# Small molecules identified in Corsican honey by LC-MS/MS

Honey from Corsica, produced by Apis mellifera, was analysed by reversed-phase liquid chromatography with tandem mass spectrometry in positive ion mode. Compounds were named by matching fragment spectra to spectral libraries.

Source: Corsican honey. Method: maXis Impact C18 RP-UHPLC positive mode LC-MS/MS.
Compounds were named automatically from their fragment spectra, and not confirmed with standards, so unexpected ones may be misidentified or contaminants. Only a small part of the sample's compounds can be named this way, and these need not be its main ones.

3,4-Dimethoxycinnamic acid
Eudesmin
Galangin
Pantothenic acid
Phenylalanine

Galangin, a flavonol typical of poplar-type propolis, and 3,4-dimethoxycinnamic acid are plant phenolics that reach honey through bee foraging. Pantothenic acid and phenylalanine are ordinary honey nutrients.